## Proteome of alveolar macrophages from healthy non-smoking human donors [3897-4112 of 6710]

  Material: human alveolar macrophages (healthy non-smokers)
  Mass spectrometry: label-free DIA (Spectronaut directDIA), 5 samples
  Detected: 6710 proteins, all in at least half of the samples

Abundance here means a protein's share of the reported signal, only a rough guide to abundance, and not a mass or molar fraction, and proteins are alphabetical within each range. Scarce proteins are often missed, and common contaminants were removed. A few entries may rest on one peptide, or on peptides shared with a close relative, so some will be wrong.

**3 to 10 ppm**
  ACVRL1, Activin receptor type-1-like [P37023]
  ACYP2, Acylphosphatase-2 [P14621]
  ADA, Adenosine deaminase [P00813]
  ADD3, Gamma-adducin [Q9UEY8]
  AGAP3, Arf-GAP with GTPase, ANK repeat and PH domain-containing protein 3 [Q96P47]
  AGO2, Protein argonaute-2 [Q9UKV8]
  ALDH3A1, Aldehyde dehydrogenase, dimeric NADP-preferring [P30838]
  ALG12, Dol-P-Man:Man(7)GlcNAc(2)-PP-Dol alpha-1,6-mannosyltransferase [Q9BV10]
  ALG14, UDP-N-acetylglucosamine transferase subunit ALG14 [Q96F25]
  AMACR, Alpha-methylacyl-CoA racemase [Q9UHK6]
  APOA4, Apolipoprotein A-IV [P06727]
  ARGLU1, Arginine and glutamate-rich protein 1 [Q9NWB6]
  ARHGAP45, Rho GTPase-activating protein 45 [Q92619]
  ATL2, Atlastin-2 [Q8NHH9]
  ATP13A3, Polyamine-transporting ATPase 13A3 [Q9H7F0]
  AXL, Tyrosine-protein kinase receptor UFO [P30530]
  B3GLCT, Beta-1,3-glucosyltransferase [Q6Y288]
  BABAM1, BRISC and BRCA1-A complex member 1 [Q9NWV8]
  BCL7C, B-cell CLL/lymphoma 7 protein family member C [Q8WUZ0]
  C6orf47, Uncharacterized protein C6orf47 [O95873]
  C8B, Complement component C8 beta chain [P07358]
  CALCOCO2, Calcium-binding and coiled-coil domain-containing protein 2 [Q13137]
  CAMK2G, Calcium/calmodulin-dependent protein kinase type II subunit gamma [Q13555]
  CCNK, Cyclin-K [O75909]
  CCS, Copper chaperone for superoxide dismutase [O14618]
  CD274, Programmed cell death 1 ligand 1 [Q9NZQ7]
  CD33, Myeloid cell surface antigen CD33 [P20138]
  CDK5RAP2, CDK5 regulatory subunit-associated protein 2 [Q96SN8]
  CDK9, Cyclin-dependent kinase 9 [P50750]
  CEBPZ, CCAAT/enhancer-binding protein zeta [Q03701]
  CGGBP1, CGG triplet repeat-binding protein 1 [Q9UFW8]
  CHMP7, Charged multivesicular body protein 7 [Q8WUX9]
  CIAPIN1, Anamorsin [Q6FI81]
  CIB1, Calcium and integrin-binding protein 1 [Q99828]
  CKB, Creatine kinase B-type [P12277]
  CPD, Carboxypeptidase D [O75976]
  CPSF4, Cleavage and polyadenylation specificity factor subunit 4 [O95639]
  CRNKL1, Crooked neck-like protein 1 [Q9BZJ0]
  CTCF, Transcriptional repressor CTCF [P49711]
  CYRIA, CYFIP-related Rac1 interactor A [Q9H0Q0]
  DCTN5, Dynactin subunit 5 [Q9BTE1]
  DDX54, ATP-dependent RNA helicase DDX54 [Q8TDD1]
  DENND11, DENN domain-containing protein 11 [A4D1U4]
  DFFA, DNA fragmentation factor subunit alpha [O00273]
  DGKZ, Diacylglycerol kinase zeta [Q13574]
  DNAJB14, DnaJ homolog subfamily B member 14 [Q8TBM8]
  DNAJC19, Mitochondrial import inner membrane translocase subunit TIM14 [Q96DA6]
  DNMT1, DNA (cytosine-5)-methyltransferase 1 [P26358]
  DPY30, Protein dpy-30 homolog [Q9C005]
  DR1, Protein Dr1 [Q01658]
  DRAM2, DNA damage-regulated autophagy modulator protein 2 [Q6UX65]
  EARS2, Nondiscriminating glutamyl-tRNA synthetase EARS2, mitochondrial [Q5JPH6]
  EDEM2, ER degradation-enhancing alpha-mannosidase-like protein 2 [Q9BV94]
  ELANE, Neutrophil elastase [P08246]
  EXOSC3, Exosome complex component RRP40 [Q9NQT5]
  EXOSC4, Exosome complex component RRP41 [Q9NPD3]
  FAM107B, Protein FAM107B [Q9H098]
  FAM50A, Protein FAM50A [Q14320]
  FAM98A, Protein FAM98A [Q8NCA5]
  FAR1, Fatty acyl-CoA reductase 1 [Q8WVX9]
  FBXL20, F-box/LRR-repeat protein 20 [Q96IG2]
  FGD3, FYVE, RhoGEF and PH domain-containing protein 3 [Q5JSP0]
  FN3KRP, Ketosamine-3-kinase [Q9HA64]
  FXN, Frataxin, mitochondrial [Q16595]
  GALT, Galactose-1-phosphate uridylyltransferase [P07902]
  GDAP1, Ganglioside-induced differentiation-associated protein 1 [Q8TB36]
  GGA3, ADP-ribosylation factor-binding protein GGA3 [Q9NZ52]
  GIMAP2, GTPase IMAP family member 2 [Q9UG22]
  GLMP, Glycosylated lysosomal membrane protein [Q8WWB7]
  GLRX5, Glutaredoxin-related protein 5, mitochondrial [Q86SX6]
  GLT8D2, Glycosyltransferase 8 domain-containing protein 2 [Q9H1C3]
  GNL2, Nucleolar GTP-binding protein 2 [Q13823]
  GPRC5A, Retinoic acid-induced protein 3 [Q8NFJ5]
  GPSM3, G-protein-signaling modulator 3 [Q9Y4H4]
  GTF2F1, General transcription factor IIF subunit 1 [P35269]
  GTPBP10, GTP-binding protein 10 [A4D1E9]
  HFE, Hereditary hemochromatosis protein [Q30201]
  HIGD2A, HIG1 domain family member 2A, mitochondrial [Q9BW72]
  HMGB3, High mobility group protein B3 [O15347]
  HPS6, BLOC-2 complex member HPS6 [Q86YV9]
  HSPA1L, Heat shock 70 kDa protein 1-like [P34931]
  IER3IP1, Immediate early response 3-interacting protein 1 [Q9Y5U9]
  IGFBP2, Insulin-like growth factor-binding protein 2 [P18065]
  IGHG3, Immunoglobulin heavy constant gamma 3 [P01860]
  IGKV4-1, Immunoglobulin kappa variable 4-1 [P06312]
  IMPACT, Protein IMPACT [Q9P2X3]
  INPP4A, Inositol polyphosphate-4-phosphatase type I A [Q96PE3]
  INTS9, Integrator complex subunit 9 [Q9NV88]
  IRAK3, Interleukin-1 receptor-associated kinase 3 [Q9Y616]
  IRF8, Interferon regulatory factor 8 [Q02556]
  ISCA2, Iron-sulfur cluster assembly 2 homolog, mitochondrial [Q86U28]
  ITGB3, Integrin beta-3 [P05106]
  ITIH1, Inter-alpha-trypsin inhibitor heavy chain H1 [P19827]
  KCNMA1, Calcium-activated potassium channel subunit alpha-1 [Q12791]
  KDELR1, ER lumen protein-retaining receptor 1 [P24390]
  KIAA0930, Uncharacterized protein KIAA0930 [Q6ICG6]
  KIF16B, Kinesin-like protein KIF16B [Q96L93]
  KLKB1, Plasma kallikrein [P03952]
  LDLRAP1, Low density lipoprotein receptor adapter protein 1 [Q5SW96]
  LEMD3, Inner nuclear membrane protein Man1 [Q9Y2U8]
  LRRC8D, Volume-regulated anion channel subunit LRRC8D [Q7L1W4]
  LZTFL1, Leucine zipper transcription factor-like protein 1 [Q9NQ48]
  MAN1A2, Mannosyl-oligosaccharide 1,2-alpha-mannosidase IB [O60476]
  MAP4K4, Mitogen-activated protein kinase kinase kinase kinase 4 [O95819]
  MBP, Myelin basic protein [P02686]
  MCL1, Induced myeloid leukemia cell differentiation protein Mcl-1 [Q07820]
  MCM5, DNA replication licensing factor MCM5 [P33992]
  MCM7, DNA replication licensing factor MCM7 [P33993]
  MCUB, Calcium uniporter regulatory subunit MCUb, mitochondrial [Q9NWR8]
  MEMO1, Protein MEMO1 [Q9Y316]
  MRAS, Ras-related protein M-Ras [O14807]
  MREG, Melanoregulin [Q8N565]
  MRPL53, Large ribosomal subunit protein mL53 [Q96EL3]
  MRPS21, Small ribosomal subunit protein bS21m [P82921]
  MRPS25, Small ribosomal subunit protein mS25 [P82663]
  MRPS30, Large ribosomal subunit protein mL65 [Q9NP92]
  MRPS33, Small ribosomal subunit protein mS33 [Q9Y291]
  MS4A6A, Membrane-spanning 4-domains subfamily A member 6A [Q9H2W1]
  MT-ND5, NADH-ubiquinone oxidoreductase chain 5 [P03915]
  MTARC1, Mitochondrial amidoxime-reducing component 1 [Q5VT66]
  MTFP1, Mitochondrial fission process protein 1 [Q9UDX5]
  MUL1, Mitochondrial ubiquitin ligase activator of NFKB 1 [Q969V5]
  NDC1, Nucleoporin NDC1 [Q9BTX1]
  NDUFA3, NADH dehydrogenase [ubiquinone] 1 alpha subcomplex subunit 3 [O95167]
  NDUFB1, NADH dehydrogenase [ubiquinone] 1 beta subcomplex subunit 1 [O75438]
  NELFA, Negative elongation factor A [Q9H3P2]
  NELFCD, Negative elongation factor C/D [Q8IXH7]
  NIP7, 60S ribosome subunit biogenesis protein NIP7 homolog [Q9Y221]
  NOC3L, Nucleolar complex protein 3 homolog [Q8WTT2]
  NOL9, Polynucleotide 5'-hydroxyl-kinase NOL9 [Q5SY16]
  NRAP, Nebulin-related-anchoring protein [Q86VF7]
  NUFIP2, FMR1-interacting protein NUFIP2 [Q7Z417]
  OGA, Protein O-GlcNAcase [O60502]
  OSBPL3, Oxysterol-binding protein-related protein 3 [Q9H4L5]
  OTUD4, OTU domain-containing protein 4 [Q01804]
  OXCT1, Succinyl-CoA:3-ketoacid coenzyme A transferase 1, mitochondrial [P55809]
  PBRM1, Protein polybromo-1 [Q86U86]
  PCID2, PCI domain-containing protein 2 [Q5JVF3]
  PDK1, [Pyruvate dehydrogenase (acetyl-transferring)] kinase isozyme 1, mitochondrial [Q15118]
  PEX11A, Peroxisomal membrane protein 11A [O75192]
  PFKM, ATP-dependent 6-phosphofructokinase, muscle type [P08237]
  PHGDH, D-3-phosphoglycerate dehydrogenase [O43175]
  PMVK, Phosphomevalonate kinase [Q15126]
  POLR2D, DNA-directed RNA polymerase II subunit RPB4 [O15514]
  POLR2H, DNA-directed RNA polymerases I, II, and III subunit RPABC3 [P52434]
  PPP2R5A, Serine/threonine-protein phosphatase 2A 56 kDa regulatory subunit alpha isoform [Q15172]
  PPP6R3, Serine/threonine-protein phosphatase 6 regulatory subunit 3 [Q5H9R7]
  PPTC7, Protein phosphatase PTC7 homolog [Q8NI37]
  PRTN3, Myeloblastin [P24158]
  PSD4, PH and SEC7 domain-containing protein 4 [Q8NDX1]
  PSMB5, Proteasome subunit beta type-5 [P28074]
  PTK2, Focal adhesion kinase 1 [Q05397]
  RBM12B, RNA-binding protein 12B [Q8IXT5]
  RBM27, RNA-binding protein 27 [Q9P2N5]
  RBPJ, Recombining binding protein suppressor of hairless [Q06330]
  REEP4, Receptor expression-enhancing protein 4 [Q9H6H4]
  RELCH, RAB11-binding protein RELCH [Q9P260]
  RILP, Rab-interacting lysosomal protein [Q96NA2]
  RNASE2, Non-secretory ribonuclease [P10153]
  RPRD2, Regulation of nuclear pre-mRNA domain-containing protein 2 [Q5VT52]
  RTF1, RNA polymerase-associated protein RTF1 homolog [Q92541]
  RUFY3, Protein RUFY3 [Q7L099]
  SCAF11, Protein SCAF11 [Q99590]
  SCARB1, Scavenger receptor class B member 1 [Q8WTV0]
  SDF2, Stromal cell-derived factor 2 [Q99470]
  SELENOI, Ethanolaminephosphotransferase 1 [Q9C0D9]
  SELPLG, P-selectin glycoprotein ligand 1 [Q14242]
  SERPINB9, Serpin B9 [P50453]
  SFXN2, Sideroflexin-2 [Q96NB2]
  SHFL, Shiftless antiviral inhibitor of ribosomal frameshifting protein [Q9NUL5]
  SIL1, Nucleotide exchange factor SIL1 [Q9H173]
  SLAIN2, SLAIN motif-containing protein 2 [Q9P270]
  SLC25A29, Mitochondrial basic amino acids transporter [Q8N8R3]
  SLC30A5, Proton-coupled zinc antiporter SLC30A5 [Q8TAD4]
  SLC34A2, Sodium-dependent phosphate transport protein 2B [O95436]
  SLC35A3, UDP-N-acetylglucosamine transporter [Q9Y2D2]
  SLC35E1, Solute carrier family 35 member E1 [Q96K37]
  SLC37A4, Glucose-6-phosphate exchanger SLC37A4 [O43826]
  SLC66A2, Solute carrier family 66 member 2 [Q8N2U9]
  SLC6A6, Sodium- and chloride-dependent taurine transporter [P31641]
  SLPI, Antileukoproteinase [P03973]
  SMAP1, Stromal membrane-associated protein 1 [Q8IYB5]
  SMDT1, Essential MCU regulator, mitochondrial [Q9H4I9]
  SMNDC1, Survival of motor neuron-related-splicing factor 30 [O75940]
  SNF8, Vacuolar-sorting protein SNF8 [Q96H20]
  SNTB2, Beta-2-syntrophin [Q13425]
  SP110, Sp110 nuclear body protein [Q9HB58]
  STX3, Syntaxin-3 [Q13277]
  SYNGR1, Synaptogyrin-1 [O43759]
  TBC1D10A, TBC1 domain family member 10A [Q9BXI6]
  TEX10, Testis-expressed protein 10 [Q9NXF1]
  TGFBR1, TGF-beta receptor type-1 [P36897]
  TLE3, Transducin-like enhancer protein 3 [Q04726]
  TLR2, Toll-like receptor 2 [O60603]
  TLR7, Toll-like receptor 7 [Q9NYK1]
  TMA7, Translation machinery-associated protein 7 [Q9Y2S6]
  TMEM167B, Protein kish-B [Q9NRX6]
  TMEM201, Transmembrane protein 201 [Q5SNT2]
  TMEM223, Transmembrane protein 223 [A0PJW6]
  TMEM50A, Transmembrane protein 50A [O95807]
  TNFAIP8, Tumor necrosis factor alpha-induced protein 8 [O95379]
  TPRKB, EKC/KEOPS complex subunit TPRKB [Q9Y3C4]
  TRIM38, E3 ubiquitin-protein ligase TRIM38 [O00635]
  TRIM56, E3 ubiquitin-protein ligase TRIM56 [Q9BRZ2]
  UBE2E2, Ubiquitin-conjugating enzyme E2 E2 [Q96LR5]
  UBE2V2, Ubiquitin-conjugating enzyme E2 variant 2 [Q15819]
  UBIAD1, UbiA prenyltransferase domain-containing protein 1 [Q9Y5Z9]
  USF2, Upstream stimulatory factor 2 [Q15853]
  USP25, Ubiquitin carboxyl-terminal hydrolase 25 [Q9UHP3]
  UXS1, UDP-glucuronic acid decarboxylase 1 [Q8NBZ7]
  VAV2, Guanine nucleotide exchange factor VAV2 [P52735]
  WAPL, Wings apart-like protein homolog [Q7Z5K2]
  WDR13, WD repeat-containing protein 13 [Q9H1Z4]
  WDR75, WD repeat-containing protein 75 [Q8IWA0]
  YTHDF3, YTH domain-containing family protein 3 [Q7Z739]
  ZG16B, Pancreatic adenocarcinoma up-regulated factor [Q96DA0]